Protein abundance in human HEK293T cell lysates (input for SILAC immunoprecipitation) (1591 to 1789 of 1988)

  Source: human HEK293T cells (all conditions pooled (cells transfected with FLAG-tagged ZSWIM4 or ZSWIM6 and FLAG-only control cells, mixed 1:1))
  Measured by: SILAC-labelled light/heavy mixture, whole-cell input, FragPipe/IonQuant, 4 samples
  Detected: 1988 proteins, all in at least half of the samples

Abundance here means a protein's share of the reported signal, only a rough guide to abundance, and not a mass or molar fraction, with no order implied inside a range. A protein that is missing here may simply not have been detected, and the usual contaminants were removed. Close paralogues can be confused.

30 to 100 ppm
ABHD10 [Q9NUJ1]; ARID1A [O14497]; ARPP19 [P56211]; AS3MT [Q9HBK9]; BSDC1 [Q9NW68]; C12orf57 [Q99622]; CBSL [P0DN79]; CC2D1A [Q6P1N0]; CCNT1 [O60563]; CD99 [P14209]; CDC42EP1 [Q00587]; CLPX [O76031]; CPSF7 [Q8N684]; CSK [P41240]; DNAJC17 [Q9NVM6]; DNASE2 [O00115]; EHD4 [Q9H223]; ETF1 [P62495]; EXOSC1 [Q9Y3B2]; FKBP10 [Q96AY3]; FKBP1A [P62942]; FLII [Q13045]; FLNB [O75369]; FNBP4 [Q8N3X1].
FUBP3 [Q96I24]; HIP1R [O75146]; HMGA1 [P17096]; HNRNPH2 [P55795]; IDH1 [O75874]; ILF2 [Q12905]; ISCA2 [Q86U28]; KRT18 [P05783]; LAMP1 [P11279]; MFN1 [Q8IWA4]; MRPS15 [P82914]; MRPS26 [Q9BYN8]; MRPS7 [Q9Y2R9]; MSRB2 [Q9Y3D2]; MTA1 [Q13330]; MTREX [P42285]; NAE1 [Q13564]; NCAPD3 [P42695]; NIFK [Q9BYG3]; NPLOC4 [Q8TAT6]; OGA [O60502]; PCBP2 [Q15366]; PGP [A6NDG6]; PHF23 [Q9BUL5].
PIP4K2A [P48426]; PLK1 [P53350]; POLR1C [O15160]; POMP [Q9Y244]; POP1 [Q99575]; PTK7 [Q13308]; PYCR2 [Q96C36]; RAB9A [P51151]; RBM27 [Q9P2N5]; RBM34 [P42696]; SCCPDH [Q8NBX0]; SKA3 [Q8IX90]; SLC27A4 [Q6P1M0]; SNRPD1 [P62314]; SNX27 [Q96L92]; SPDL1 [Q96EA4]; TCEAL4 [Q96EI5]; TIAL1 [Q01085]; TIGAR [Q9NQ88]; TMCO1 [Q9UM00]; TMX1 [Q9H3N1]; TXNRD1 [Q16881]; UQCRC1 [P31930]; VAC14 [Q08AM6].
VGLL4 [Q14135]; VPS35 [Q96QK1]; YWHAG [P61981].

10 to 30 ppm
AAMDC [Q9H7C9]; ACSL3 [O95573]; ADD1 [P35611]; ANP32B [Q92688]; ANXA3 [P12429]; APIP [Q96GX9]; ARL13B [Q3SXY8]; ASPH [Q12797]; CARMIL1 [Q5VZK9]; CCDC25 [Q86WR0]; CCDC32 [Q9BV29]; CDC73 [Q6P1J9]; CELF1 [Q92879]; CETN2 [P41208]; CP [P00450]; CPNE3 [O75131]; CPS1 [P31327]; CSE1L [P55060]; CTBP1 [Q13363]; CTR9 [Q6PD62]; CWF19L1 [Q69YN2]; CXADR [P78310]; DAP3 [P51398]; DBN1 [Q16643]; DCTN4 [Q9UJW0]; DDX27 [Q96GQ7]; DDX41 [Q9UJV9].
DSTN [P60981]; EBNA1BP2 [Q99848]; EIF4E2 [O60573]; F10 [P00742]; FAHD1 [Q6P587]; FAM107B [Q9H098]; FDPS [P14324]; FHL1 [Q13642]; FKBP14 [Q9NWM8]; FKBP8 [Q14318]; GMPS [P49915]; GOLGA2 [Q08379]; GOLM1 [Q8NBJ4]; GSK3A [P49840]; GSK3B [P49841]; GTPBP1 [O00178]; H4C1 [P62805]; HNRNPR [O43390]; HP1BP3 [Q5SSJ5]; HSPA13 [P48723]; IGF2BP2 [Q9Y6M1]; JUN [P05412]; KIF1A [Q12756]; KRI1 [Q8N9T8]; KYAT3 [Q6YP21]; LIN7A [O14910]; LMNB1 [P20700].
LRCH2 [Q5VUJ6]; LUC7L [Q9NQ29]; LYPLA2 [O95372]; MACF1 [Q9UPN3]; MAPK3 [P27361]; MCM7 [P33993]; MECR [Q9BV79]; MED1 [Q15648]; MED29 [Q9NX70]; METTL1 [Q9UBP6]; MIF4GD [A9UHW6]; MOB1A [Q9H8S9]; MRPL46 [Q9H2W6]; MSH2 [P43246]; MTCH2 [Q9Y6C9]; MXRA7 [P84157]; MYH10 [P35580]; NBN [O60934]; NCS1 [P62166]; NDUFB10 [O96000]; NDUFB8 [O95169]; NDUFS2 [O75306]; NUB1 [Q9Y5A7]; OS9 [Q13438]; PALLD [Q8WX93]; PATL1 [Q86TB9]; PIH1D1 [Q9NWS0].
PITHD1 [Q9GZP4]; PLS1 [Q14651]; PMPCA [Q10713]; PPP3CA [Q08209]; PREPL [Q4J6C6]; PRKCA [P17252]; PTCD3 [Q96EY7]; PTPN12 [Q05209]; PTPN23 [Q9H3S7]; RBM42 [Q9BTD8]; RDH11 [Q8TC12]; RNF2 [Q99496]; RUFY1 [Q96T51]; SAFB2 [Q14151]; SARS2 [Q9NP81]; SCPEP1 [Q9HB40]; SCYL2 [Q6P3W7]; SERPINB1 [P30740]; SH3PXD2B [A1X283]; SLC39A6 [Q13433]; SMC6 [Q96SB8]; SMG9 [Q9H0W8]; SPCS1 [Q9Y6A9]; STT3B [Q8TCJ2]; SUGP1 [Q8IWZ8]; SUPT16H [Q9Y5B9]; SURF6 [O75683].
SWI5 [Q1ZZU3]; SYNJ2BP [P57105]; TBL2 [Q9Y4P3]; TLE3 [Q04726]; TMED4 [Q7Z7H5]; TOLLIP [Q9H0E2]; TOMM40 [O96008]; TRMT6 [Q9UJA5]; TSNAX [Q99598]; TST [Q16762]; UBE2S [Q16763]; UFD1 [Q92890]; UFL1 [O94874]; USP9X [Q93008]; WAPL [Q7Z5K2]; ZNF768 [Q9H5H4].